== KTR3, Probable mannosyltransferase KTR3, Saccharomyces cerevisiae ==

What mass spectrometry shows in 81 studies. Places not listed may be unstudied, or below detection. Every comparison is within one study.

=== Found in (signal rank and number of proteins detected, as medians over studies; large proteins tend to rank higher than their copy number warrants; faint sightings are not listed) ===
cultured cells	no. 1100 of 3300 (67 studies, middle half 990 to 1400)
meiotic cells	no. 1600 of 2600 (1 study)
colonies	no. 1700 of 2500 (1 study)

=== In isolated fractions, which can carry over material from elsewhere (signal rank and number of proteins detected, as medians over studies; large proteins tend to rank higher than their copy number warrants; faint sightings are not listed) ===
cultured cells, 24,000 g pellet	no. 360 of 3400 (1 study)
cultured cells, vacuolar membrane	no. 350 of 2600 (1 study)
cultured cells, 12,000 g pellet	no. 450 of 3600 (1 study)
cultured cells, ER membranes, Rtn1 immunoisolation	no. 420 of 2300 (1 study)
cultured cells, ER membranes, Elo3 immunoisolation	no. 460 of 2100 (1 study)
cultured cells, carbonate-washed membranes	no. 570 of 2900 (1 study)
cultured cells, nucleus	no. 620 of 3400 (1 study)
cultured cells, 78,000 g pellet	no. 600 of 2800 (1 study)
cultured cells, mitochondria	no. 610 of 3000 (1 study)
cultured cells, insoluble fraction	no. 680 of 3200 (2 studies, 460 to 900)
cultured cells, ribosomes	no. 540 of 1900 (1 study)
cultured cells, chromatin	no. 830 of 4300 (2 studies, 490 to 1200)
cultured cells, vacuoles	no. 580 of 2000 (1 study)
cultured cells, 6,000 g pellet	no. 1000 of 4000 (1 study)

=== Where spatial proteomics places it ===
Golgi apparatus	yeast cells
golgi apparatus	yeast cells

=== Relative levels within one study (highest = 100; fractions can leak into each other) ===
fractions of cultured cells: carbonate-washed membranes 100, ER membranes, Rtn1 immunoisolation 78, crude membranes 45, whole 20
fractions of cultured cells: 24,000 g pellet 100, 12,000 g pellet 90, 78,000 g pellet 45, 6,000 g pellet 41, down to cytosol 3

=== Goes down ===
desiccated and rehydrated soluble fraction vs total lysate, in clarified lysate of Saccharomyces cerevisiae BY4742 cells from log-phase culture: 2.3-fold (n=3)

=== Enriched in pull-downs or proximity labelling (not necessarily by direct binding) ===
eGFP-Atg8 pull-down (wild-type Ede1) vs untagged control, in anti-GFP pull-downs from rapamycin-treated Saccharomyces cerevisiae cells: 3.4-fold (n=4)
His-Hsc82 pull-down vs untagged strain pull-down, in cobalt-affinity pull-downs from UV-irradiated Saccharomyces cerevisiae W303 cells: 3.1-fold (n=3)
His-Hsp90-Bpa pull-down vs untagged strain pull-down, in cobalt-affinity pull-downs from UV-irradiated Saccharomyces cerevisiae W303 cells: 2.2-fold (n=3)
Pwp2-GFP pull-down vs GFP alone, both with empty vector, in GFP-Trap pull-downs from baker's yeast cells: 3.1-fold (n=4)
Pwp2-GFP pull-down vs GFP alone, both with b2-DHFR clogger induced, in GFP-Trap pull-downs from baker's yeast cells: 2.4-fold (n=4)

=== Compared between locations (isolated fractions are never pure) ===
pellet vs supernatant fraction, unstressed, in high-speed sedimentation fractions of cross-linked lysate of Saccharomyces cerevisiae cells expressing Myc-tagged Tpk3: 1.8-fold higher (n=3)
Elo3-isolated ER membranes vs whole cell lysate, in Saccharomyces cerevisiae cells expressing Elo3 bait grown in SCD complete medium: 14-fold higher (n=3)
Rtn1-isolated ER membranes vs whole cell lysate, in Saccharomyces cerevisiae cells expressing Rtn1 bait grown in SCD complete medium: 14-fold higher (n=3)